Proteins in exosomes released by human brain microvascular endothelial cells infected with meningitic E. coli (1 to 300 of 1202)

Human brain microvascular endothelial cells (hBMEC) were infected for 1.5 hours with PCN033, an extraintestinal pathogenic Escherichia coli strain able to cause meningitis. Bacteria outside the cells were then killed with cefotaxime in serum-free medium, while those that had entered the cells went on interacting with them for 24 hours. Exosomes were then isolated from the culture supernatant by ultracentrifugation and column purification.

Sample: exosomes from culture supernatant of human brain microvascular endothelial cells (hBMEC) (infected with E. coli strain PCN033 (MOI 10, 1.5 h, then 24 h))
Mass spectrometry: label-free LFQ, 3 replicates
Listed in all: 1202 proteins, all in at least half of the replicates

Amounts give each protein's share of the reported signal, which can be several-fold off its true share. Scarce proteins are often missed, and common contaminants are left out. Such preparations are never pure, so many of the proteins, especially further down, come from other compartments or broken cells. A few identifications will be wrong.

Gene	Protein name	Share (%)	Known location
ACTG1	Actin, cytoplasmic 2	7.2	cytoplasm and cytoskeleton
H4C1	Histone H4	5.3	nucleus and chromosome
H2BC14/H2BC15	Histone H2B type 1-M	3.7	nucleus and chromosome
ANXA2/ANXA2P2	Annexin A2	2.8	secreted and extracellular space
GAPDH	Glyceraldehyde-3-phosphate dehydrogenase	2.7	cytoplasm and cytosol
CLTC	Clathrin heavy chain 1	1.7	cytoplasmic vesicle membrane and membrane
AGRN	Agrin	1.6	secreted and extracellular space
PKM	Pyruvate kinase PKM	1.5	cytoplasm and nucleus
SLC3A2	Amino acid transporter heavy chain SLC3A2	1.5	apical cell membrane and cell membrane
EEF1A1	Elongation factor 1-alpha 1	1.5	cytoplasm and nucleus
TUBA1B	Tubulin alpha-1B chain	1.4	cytoplasm and cytoskeleton
THBS1	Thrombospondin-1	1.3	secreted and cell surface
HSP90AB1	Heat shock protein HSP 90-beta	1.2	cytoplasm and melanosome
H3C15	Histone H3.2	1.1	nucleus and chromosome
FN1	Fibronectin	1	secreted and extracellular space
H2AC14/H2AC12/H2AC11/…	Histone H2A type 1-J	1	nucleus and chromosome
HSPA8	Heat shock cognate 71 kDa protein	0.92	cytoplasm and melanosome
VIM	Vimentin	0.92	cytoplasm and cytoskeleton
MYH9	Myosin-9	0.91	cytoplasm and cytoskeleton
PDCD6IP	Programmed cell death 6-interacting protein	0.8	cytoplasm and cytosol
ITGB1	Integrin beta-1	0.78	cell membrane and cell projection
LAMA5	Laminin subunit alpha-5	0.75	secreted and extracellular space
TNC		0.75	
FLNA	Filamin-A	0.71	cytoplasm and cell cortex
ATP1A1	Sodium/potassium-transporting ATPase subunit alpha-1	0.7	cell membrane and basolateral cell membrane
CD59	CD59 glycoprotein	0.7	cell membrane and secreted
TUBB4B	Tubulin beta-4B chain	0.69	cytoplasm and cytoskeleton
VCP	Transitional endoplasmic reticulum ATPase	0.66	cytoplasm and cytosol
GNB2	Guanine nucleotide-binding protein G(I)/G(S)/G(T) subunit beta-2	0.64	cytoplasm and perinuclear region
NPM1	Nucleophosmin	0.64	nucleus and nucleolus
AHNAK	Neuroblast differentiation-associated protein AHNAK	0.63	nucleus
SDCBP	Syntenin-1	0.62	cell junction and focal adhesion
RPS27A	Ubiquitin-ribosomal protein eS31 fusion protein	0.61	cytoplasm and nucleus
CD9	CD9 antigen	0.57	cell membrane and membrane
DYNC1H1	Cytoplasmic dynein 1 heavy chain 1	0.55	cytoplasm and cytoskeleton
IQGAP1	Ras GTPase-activating-like protein IQGAP1	0.51	cell membrane and nucleus
LGALS3BP	Galectin-3-binding protein	0.47	secreted and extracellular space
ITGA3	Integrin alpha-3	0.46	cell membrane and cell projection
FASN	Fatty acid synthase	0.46	cytoplasm and melanosome
CCT8	T-complex protein 1 subunit theta	0.44	cytoplasm and cytoskeleton
PFN1	Profilin-1	0.41	cytoplasm and cytoskeleton
EEF2	Elongation factor 2	0.4	cytoplasm and nucleus
LAMC1	Laminin subunit gamma-1	0.38	secreted and extracellular space
LAMB2	Laminin subunit beta-2	0.38	secreted and extracellular space
MFGE8	Lactadherin	0.37	membrane and secreted
HSPA1B/HSPA1A	Heat shock 70 kDa protein 1B	0.36	cytoplasm and cytoskeleton
ANXA6	Annexin A6	0.36	cytoplasm and melanosome
MYOF	Myoferlin	0.36	cell membrane and nucleus
RPS25	Small ribosomal subunit protein eS25	0.34	cytoplasm
CD44	CD44 antigen	0.33	cell membrane and cell projection
BASP1	Brain acid soluble protein 1	0.33	cell membrane and cell projection
UBA1	Ubiquitin-like modifier-activating enzyme 1	0.32	cytoplasm and mitochondrion
COL18A1	Collagen alpha-1(XVIII) chain	0.32	secreted and extracellular space
MVP	Major vault protein	0.31	cytoplasm and nucleus
ENO1	Alpha-enolase	0.31	cytoplasm and cell membrane
CCT2	T-complex protein 1 subunit beta	0.31	cytoplasm
LDHA	L-lactate dehydrogenase A chain	0.31	cytoplasm
YWHAE	14-3-3 protein epsilon	0.31	nucleus and cytoplasm
VCAN	Versican core protein	0.31	secreted and extracellular space
CCT3	T-complex protein 1 subunit gamma	0.3	cytoplasm
MYO1C	Unconventional myosin-Ic	0.29	cytoplasm and nucleus
SLC1A5	Neutral amino acid transporter B(0)	0.29	cell membrane and melanosome
TCP1	T-complex protein 1 subunit alpha	0.29	cytoplasm and cytosol
GNAI2	Guanine nucleotide-binding protein G(i) subunit alpha-2	0.29	cytoplasm and cytoskeleton
FLNB	Filamin-B	0.28	cytoplasm and cell cortex
CALM3/CALM2/CALM1	Calmodulin-3	0.28	cytoplasm and cytoskeleton
PPIA	Peptidyl-prolyl cis-trans isomerase A	0.28	cytoplasm and secreted
EGFR	Epidermal growth factor receptor	0.28	cell membrane and endoplasmic reticulum
SLC38A2	Sodium-coupled neutral amino acid symporter 2	0.28	cell membrane
EHD1	EH domain-containing protein 1	0.28	recycling endosome membrane and early endosome membrane
ANXA5	Annexin A5	0.27	
MSN	Moesin	0.27	cell membrane and cytoplasm
NQO1	NAD(P)H dehydrogenase [quinone] 1	0.25	cytoplasm and cytosol
CCT5	T-complex protein 1 subunit epsilon	0.25	cytoplasm and cytoskeleton
RPS3A	Small ribosomal subunit protein eS1	0.25	cytoplasm and nucleus
RPS13	Small ribosomal subunit protein uS15	0.25	cytoplasm and nucleus
CD151	CD151 antigen	0.24	cell membrane
YWHAZ	14-3-3 protein zeta/delta	0.24	cytoplasm and melanosome
GANAB	Neutral alpha-glucosidase AB	0.23	endoplasmic reticulum and Golgi
CLU	Clusterin	0.23	secreted and cytoplasm
EDIL3	EGF-like repeat and discoidin I-like domain-containing protein 3	0.23	secreted
CD81	CD81 antigen	0.23	cell membrane and basolateral cell membrane
ANXA1	Annexin A1	0.23	nucleus and cytoplasm
CCT7	T-complex protein 1 subunit eta	0.22	cytoplasm
PRDX1	Peroxiredoxin-1	0.22	cytoplasm and melanosome
ANXA11	Annexin A11	0.22	cytoplasm and melanosome
CCT4	T-complex protein 1 subunit delta	0.22	cytoplasm and melanosome
PLEC	Plectin	0.22	cytoplasm and cytoskeleton
RPS5	Small ribosomal subunit protein uS7	0.21	cytoplasm and nucleus
HSP90AA1	Heat shock protein HSP 90-alpha	0.21	nucleus and cytoplasm
CCT6A	T-complex protein 1 subunit zeta	0.21	cytoplasm
RAP1B/RAP1BL	Ras-related protein Rap-1b	0.2	cell membrane and cytoplasm
H3-7	Histone H3-7	0.2	nucleus and chromosome
ADAM10	Disintegrin and metalloproteinase domain-containing protein 10	0.2	cell membrane and Golgi
TLN1	Talin-1	0.2	cell projection and ruffle membrane
CFL1	Cofilin-1	0.2	nucleus and cytoplasm
RPS17	Small ribosomal subunit protein eS17	0.2	cytoplasm and nucleus
SLC7A5	Large neutral amino acids transporter small subunit 1	0.2	apical cell membrane and cell membrane
LGALS1	Galectin-1	0.19	secreted and extracellular space
TUBB	Tubulin beta chain	0.19	cytoplasm and cytoskeleton
BSG	Basigin	0.19	melanosome and cell membrane
KRT8	Keratin, type II cytoskeletal 8	0.19	cytoplasm and nucleus
ACTN4	Alpha-actinin-4	0.19	nucleus and cytoplasm
RPS16	Small ribosomal subunit protein uS9	0.18	cytoplasm and nucleus
ATP1B3	Sodium/potassium-transporting ATPase subunit beta-3	0.18	apical cell membrane and basolateral cell membrane
TGM2	Protein-glutamine gamma-glutamyltransferase 2	0.18	cytoplasm and cytosol
LDHB	L-lactate dehydrogenase B chain	0.18	cytoplasm and mitochondrion
ALDOA	Fructose-bisphosphate aldolase A	0.18	cytoplasm and myofibril
RAB1A	Ras-related protein Rab-1A	0.17	Golgi and endoplasmic reticulum
EIF4A1	Eukaryotic initiation factor 4A-I	0.17	cytoplasm and perinuclear region
MYL6	Myosin light polypeptide 6	0.17	
IST1	IST1 homolog	0.17	cytoplasmic vesicle and cytoplasm
PSMA6	Proteasome subunit alpha type-6	0.17	cytoplasm and nucleus
CLIC1	Chloride intracellular channel protein 1	0.17	nucleus and cytoplasm
RPL7A	Large ribosomal subunit protein eL8	0.17	cytoplasm
ACLY	ATP-citrate synthase	0.16	cytoplasm and cytosol
NID1	Nidogen-1	0.16	secreted and extracellular space
DKFZp686J1372	Tyrosine-protein kinase receptor	0.16	
PDCD6	Programmed cell death protein 6	0.16	endoplasmic reticulum and cytoplasmic vesicle
SDC4	Syndecan-4	0.15	membrane and secreted
RPL22	Large ribosomal subunit protein eL22	0.15	cytoplasm
RPS3	Small ribosomal subunit protein uS3	0.15	cytoplasm and nucleus
GPRC5A	Retinoic acid-induced protein 3	0.15	cell membrane and cytoplasmic vesicle membrane
KRT18	Keratin, type I cytoskeletal 18	0.15	nucleus and cytoplasm
RPS9	Small ribosomal subunit protein uS4	0.15	cytoplasm and nucleus
RPS6	Small ribosomal subunit protein eS6	0.14	cytoplasm and nucleus
CAV1	Caveolin-1	0.14	Golgi and cell membrane
RPS2	Small ribosomal subunit protein uS5	0.14	cytoplasm and nucleus
KPNB1	Importin subunit beta-1	0.14	cytoplasm and nucleus
PFKP	ATP-dependent 6-phosphofructokinase, platelet type	0.14	cytoplasm
DHX9	ATP-dependent RNA helicase A	0.14	nucleus and nucleoplasm
RPS4X/RPS4Y1	Small ribosomal subunit protein eS4, X isoform	0.14	cytoplasm and nucleus
EEF1G	Elongation factor 1-gamma	0.14	
PSMD2	26S proteasome non-ATPase regulatory subunit 2	0.14	
RPS18	Small ribosomal subunit protein uS13	0.13	cytoplasm
NCKAP1	Nck-associated protein 1	0.13	cell membrane and cell projection
GDF15	Growth/differentiation factor 15	0.13	secreted
TPI1	Triosephosphate isomerase	0.13	cytoplasm
EPHA2	Ephrin type-A receptor 2	0.13	cell membrane and cell projection
XRCC6	X-ray repair cross-complementing protein 6	0.13	nucleus and chromosome
RAC1/RAC2	Ras-related C3 botulinum toxin substrate 1	0.13	cell membrane and melanosome
PSMA7	Proteasome subunit alpha type-7	0.13	cytoplasm and nucleus
PSMA5	Proteasome subunit alpha type-5	0.13	cytoplasm and nucleus
PSMB1	Proteasome subunit beta type-1	0.13	cytoplasm and nucleus
PGK1	Phosphoglycerate kinase 1	0.12	cytoplasm and cytosol
MARCKS	Myristoylated alanine-rich C-kinase substrate	0.12	cell membrane and cytoplasm
RAN	GTP-binding nuclear protein Ran	0.12	nucleus and cytoplasm
S100A6	Protein S100-A6	0.12	nucleus and cytoplasm
ARF1/ARF3	ADP-ribosylation factor 1	0.12	Golgi and synapse
AHCY	Adenosylhomocysteinase	0.12	cytoplasm and melanosome
FBLN1	Fibulin-1	0.12	
GAPDHS	Glyceraldehyde-3-phosphate dehydrogenase, testis-specific	0.12	cytoplasm
CSE1L	Exportin-2	0.12	cytoplasm and nucleus
RPS11	Small ribosomal subunit protein uS17	0.12	cytoplasm and nucleus
HNRNPC	Heterogeneous nuclear ribonucleoproteins C1/C2	0.12	nucleus
RPL4	Large ribosomal subunit protein uL4	0.12	cytoplasm
HLA-A	HLA class I histocompatibility antigen, A alpha chain	0.11	cell membrane and endoplasmic reticulum
PLOD3	Multifunctional procollagen lysine hydroxylase and glycosyltransferase LH3	0.11	rough endoplasmic reticulum and endoplasmic reticulum
EZR	Ezrin	0.11	apical cell membrane and cell projection
CAP1	Adenylyl cyclase-associated protein 1	0.11	cell membrane
TSG101	Tumor susceptibility gene 101 protein	0.11	cytoplasm and early endosome membrane
ITGAV	Integrin alpha-V	0.11	cell membrane and cell junction
PSMA1	Proteasome subunit alpha type-1	0.11	cytoplasm and nucleus
PRKDC	DNA-dependent protein kinase catalytic subunit	0.11	nucleus and nucleolus
RHOA	Transforming protein RhoA	0.11	cell membrane and cytoplasm
PRMT1	Protein arginine N-methyltransferase 1	0.11	nucleus and nucleoplasm
GNG12	Guanine nucleotide-binding protein G(I)/G(S)/G(O) subunit gamma-12	0.11	cell membrane
CDC42	Cell division control protein 42 homolog	0.11	cell membrane and cytoplasm
PSMA4	Proteasome subunit alpha type-4	0.11	cytoplasm and nucleus
DNAJA1	DnaJ homolog subfamily A member 1	0.1	membrane and cytoplasm
RPSA	Small ribosomal subunit protein uS2	0.1	cell membrane and cytoplasm
RTN4	Reticulon-4	0.1	endoplasmic reticulum and cell membrane
ICAM1	Intercellular adhesion molecule 1	0.1	membrane
STOM	Stomatin	0.1	cell membrane and cytoplasm
AKAP12	A-kinase anchor protein 12	0.099	cytoplasm and cell cortex
PSMC2	26S proteasome regulatory subunit 7	0.099	cytoplasm
DARS1	Aspartate--tRNA ligase, cytoplasmic	0.099	cytoplasm and cytosol
RPS8	Small ribosomal subunit protein eS8	0.099	cytoplasm and membrane
NCL	Nucleolin	0.098	nucleus and nucleolus
FSCN1	Fascin	0.098	cytoplasm and cytosol
RPLP0	Large ribosomal subunit protein uL10	0.096	nucleus and cytoplasm
GNAS	Guanine nucleotide-binding protein G(s) subunit alpha isoforms short	0.096	cell membrane
EPRS1	Bifunctional glutamate/proline--tRNA ligase	0.095	cytoplasm and cytosol
ANXA4	Annexin A4	0.095	zymogen granule membrane
SPTAN1	Spectrin alpha chain, non-erythrocytic 1	0.094	cytoplasm and cytoskeleton
GNB1	Guanine nucleotide-binding protein G(I)/G(S)/G(T) subunit beta-1	0.093	
PHGDH	D-3-phosphoglycerate dehydrogenase	0.093	
RPL3	Large ribosomal subunit protein uL3	0.092	nucleus and nucleolus
PSMA3	Proteasome subunit alpha type-3	0.092	cytoplasm and nucleus
SLC16A1	Monocarboxylate transporter 1	0.091	
IARS1	Isoleucine--tRNA ligase, cytoplasmic	0.091	cytoplasm and cytosol
MTHFD1	C-1-tetrahydrofolate synthase, cytoplasmic	0.09	cytoplasm
RPL15	Large ribosomal subunit protein eL15	0.09	cytoplasm
GDI2	Rab GDP dissociation inhibitor beta	0.089	cytoplasm and membrane
RPL13	Large ribosomal subunit protein eL13	0.089	cytoplasm
TFPI2	Tissue factor pathway inhibitor 2	0.089	secreted
CLTA	Clathrin light chain A	0.089	cytoplasmic vesicle membrane and membrane
NME2/NME2P1	Nucleoside diphosphate kinase B	0.088	cytoplasm and cell projection
CD63	CD63 antigen	0.088	cell membrane and lysosome
RPL12	Large ribosomal subunit protein uL11	0.088	cytoplasm
PPP1CA	Serine/threonine-protein phosphatase PP1-alpha catalytic subunit	0.087	cytoplasm and nucleus
S100A11	Protein S100-A11	0.087	cytoplasm and nucleus
TKT	Transketolase	0.087	
XRCC5	X-ray repair cross-complementing protein 5	0.087	nucleus and nucleolus
CPNE8	Copine-8	0.086	
MACROH2A1	Core histone macro-H2A.1	0.083	nucleus and chromosome
TAGLN2	Transgelin-2	0.083	
RAB5C	Ras-related protein Rab-5C	0.082	cell membrane and early endosome membrane
CCN1	CCN family member 1	0.082	secreted
CCL20	C-C motif chemokine 20	0.081	secreted
S100A10	Protein S100-A10	0.081	
RPL7	Large ribosomal subunit protein uL30	0.08	cytoplasm
PSMD1	26S proteasome non-ATPase regulatory subunit 1	0.08	
PSMC3	26S proteasome regulatory subunit 6A	0.08	cytoplasm and nucleus
RPL18	Large ribosomal subunit protein eL18	0.079	cytoplasm and cytosol
TSPAN14	Tetraspanin-14	0.079	cell membrane
ACTB	Actin, cytoplasmic 1	0.079	cytoplasm and cytoskeleton
CNP	2',3'-cyclic-nucleotide 3'-phosphodiesterase	0.078	membrane and melanosome
ANGPTL4	Angiopoietin-related protein 4	0.078	secreted and extracellular space
RPL10A	Large ribosomal subunit protein uL1	0.078	cytoplasm
NT5E	5'-nucleotidase	0.077	cell membrane
SPTBN1	Spectrin beta chain, non-erythrocytic 1	0.077	cytoplasm and cytoskeleton
RPL5	Large ribosomal subunit protein uL18	0.077	cytoplasm and nucleus
ANXA7	Annexin A7	0.075	
RPL6	Large ribosomal subunit protein eL6	0.075	cytoplasm and cytosol
SLC16A3	Monocarboxylate transporter 4	0.073	cell membrane and basolateral cell membrane
RUVBL2	RuvB-like 2	0.072	nucleus and nucleoplasm
DNAJA2	DnaJ homolog subfamily A member 2	0.072	membrane
TRIM28	Transcription intermediary factor 1-beta	0.072	nucleus
VPS35	Vacuolar protein sorting-associated protein 35	0.071	cytoplasm and membrane
BANF1	Barrier-to-autointegration factor	0.071	nucleus and chromosome
RPS15A	Small ribosomal subunit protein uS8	0.07	cytoplasm and nucleus
NPTX1	Neuronal pentraxin-1	0.07	secreted and cytoplasmic vesicle
SLCO4A1	Solute carrier organic anion transporter family member 4A1	0.07	cell membrane
PAICS	Bifunctional phosphoribosylaminoimidazole carboxylase/phosphoribosylaminoimidazole succinocarboxamide synthetase	0.069	
SLC2A1	Solute carrier family 2, facilitated glucose transporter member 1	0.069	cell membrane and melanosome
RPL18A	Large ribosomal subunit protein eL20	0.069	cytoplasm
PSMD11	26S proteasome non-ATPase regulatory subunit 11	0.069	nucleus and cytoplasm
RUVBL1	RuvB-like 1	0.069	nucleus and nucleoplasm
CLDN1	Claudin-1	0.068	cell junction and tight junction
RACK1	Small ribosomal subunit protein RACK1	0.068	cell membrane and cytoplasm
COPA	Coatomer subunit alpha	0.068	cytoplasm and Golgi
RALA	Ras-related protein Ral-A	0.067	cell membrane and cleavage furrow
HNRNPA2B1	Heterogeneous nuclear ribonucleoproteins A2/B1	0.067	nucleus and nucleoplasm
ARF6	ADP-ribosylation factor 6	0.066	cytoplasm and cytosol
YWHAG	14-3-3 protein gamma	0.066	cytoplasm and cytosol
HSPD1	60 kDa heat shock protein, mitochondrial	0.066	mitochondrion
ACTN1	Alpha-actinin-1	0.065	cytoplasm and cytoskeleton
U2AF2	Splicing factor U2AF 65 kDa subunit	0.065	nucleus
RPL11	Large ribosomal subunit protein uL5	0.065	nucleus and nucleolus
RPL14	Large ribosomal subunit protein eL14	0.064	cytoplasm
HSPH1	Heat shock protein 105 kDa	0.063	cytoplasm
KIF23	Kinesin-like protein KIF23	0.063	nucleus and cytoplasm
YWHAB	14-3-3 protein beta/alpha	0.062	cytoplasm and melanosome
AP2M1	AP-2 complex subunit mu	0.061	cell membrane and membrane
HNRNPU	Heterogeneous nuclear ribonucleoprotein U	0.061	nucleus and chromosome
PSMD3	26S proteasome non-ATPase regulatory subunit 3	0.061	
PSMB4	Proteasome subunit beta type-4	0.06	cytoplasm and nucleus
AARS1	Alanine--tRNA ligase, cytoplasmic	0.06	cytoplasm and nucleus
VCL	Vinculin	0.06	cell membrane and cell junction
KIF5B	Kinesin-1 heavy chain	0.06	cytoplasm and cytoskeleton
TUBB3	Tubulin beta-3 chain	0.059	cytoplasm and cytoskeleton
LAMB1	Laminin subunit beta-1	0.059	secreted and extracellular space
ACTR1A	Alpha-centractin	0.059	cytoplasm and cytoskeleton
SMC4	Structural maintenance of chromosomes protein 4	0.059	nucleus and cytoplasm
PSMD13	26S proteasome non-ATPase regulatory subunit 13	0.058	
B2M	Beta-2-microglobulin	0.058	secreted and cell surface
VAT1	Synaptic vesicle membrane protein VAT-1 homolog	0.058	cytoplasm and mitochondrion
CHMP2A	Charged multivesicular body protein 2a	0.057	late endosome membrane and nucleus
HSPB1	Heat shock protein beta-1	0.057	cytoplasm and nucleus
CEP55	Centrosomal protein of 55 kDa	0.057	cytoplasm and cytoskeleton
CTNNA1	Catenin alpha-1	0.057	cytoplasm and cytoskeleton
RPLP2	Large ribosomal subunit protein P2	0.057	
TPP2	Tripeptidyl-peptidase 2	0.057	cytoplasm and nucleus
CD109	CD109 antigen	0.056	cell membrane
TSPAN4	Tetraspanin-4	0.055	cell membrane
RPL35	Large ribosomal subunit protein uL29	0.055	cytoplasm
PSMB2	Proteasome subunit beta type-2	0.055	cytoplasm and nucleus
PSMC6	26S proteasome regulatory subunit 10B	0.054	cytoplasm and nucleus
LTBP3	Latent-transforming growth factor beta-binding protein 3	0.054	secreted and extracellular space
PSMB5	Proteasome subunit beta type-5	0.054	cytoplasm and nucleus
HRAS	GTPase HRas	0.054	cell membrane and Golgi
GARS1	Glycine--tRNA ligase	0.054	cytoplasm and cell projection
RPL27	Large ribosomal subunit protein eL27	0.054	cytoplasm and cytosol
CHMP1A	Charged multivesicular body protein 1a	0.053	cytoplasm and endosome membrane
RPL30	Large ribosomal subunit protein eL30	0.053	cytoplasm
PGAM1	Phosphoglycerate mutase 1	0.053	
PLSCR3	Phospholipid scramblase 3	0.053	mitochondrion and nucleus
PYGB	Glycogen phosphorylase, brain form	0.053	
IPO7	Importin-7	0.053	cytoplasm and nucleus
GNAI3	Guanine nucleotide-binding protein G(i) subunit alpha-3	0.053	cytoplasm and cell membrane
ATIC	Bifunctional purine biosynthesis protein ATIC	0.052	cytoplasm and cytosol
CHMP1B	Charged multivesicular body protein 1b	0.052	cytoplasm and cytosol
LMNA	Prelamin-A/C	0.052	nucleus and nucleoplasm
PSMD6	26S proteasome non-ATPase regulatory subunit 6	0.052	
MASTL	Serine/threonine-protein kinase greatwall	0.052	cytoplasm and cytoskeleton
CAPZA1	F-actin-capping protein subunit alpha-1	0.051	cytoplasm and cytoskeleton
EIF5A/EIF5AL1	Eukaryotic translation initiation factor 5A-1	0.05	cytoplasm and nucleus
PLOD1	Procollagen-lysine,2-oxoglutarate 5-dioxygenase 1	0.05	rough endoplasmic reticulum membrane
PSMC5	26S proteasome regulatory subunit 8	0.05	cytoplasm and nucleus

Vesicle-biogenesis and exosome marker proteins are present: CD9, syntenin-1, Alix (PDCD6IP), lactadherin (MFGE8) and the ESCRT-III subunits CHMP2A and CHMP3. Matrix proteins secreted by endothelium, such as agrin, thrombospondin-1 and laminins, remain abundant. Histones rank near the top, suggesting some co-isolated nucleosomal material.